# epcam.S (Epithelial cell adhesion molecule S homeolog), Xenopus laevis [Q6DCY7]

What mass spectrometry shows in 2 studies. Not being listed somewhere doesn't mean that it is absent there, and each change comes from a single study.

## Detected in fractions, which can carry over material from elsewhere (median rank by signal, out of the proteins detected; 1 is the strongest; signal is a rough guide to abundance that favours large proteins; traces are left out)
- egg extract, sucrose gradient fraction — no. 360 of 2000 (1 study)

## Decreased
- Xenopus laevis A6-MCI kidney epithelial cells (inducible Multicilin); dexamethasone (16 h) vs not induced: 1.8x (n=3)
- Xenopus laevis A6-MCI kidney epithelial cells (inducible Multicilin); dexamethasone (24 h) vs not induced: 1.9x (n=3)
- Xenopus laevis A6-MCI kidney epithelial cells (inducible Multicilin); dexamethasone (48 h) vs not induced: 2.3x (n=3)
- Xenopus laevis A6-MCI kidney epithelial cells (inducible Multicilin); dexamethasone (72 h) vs not induced: 1.9x (n=3)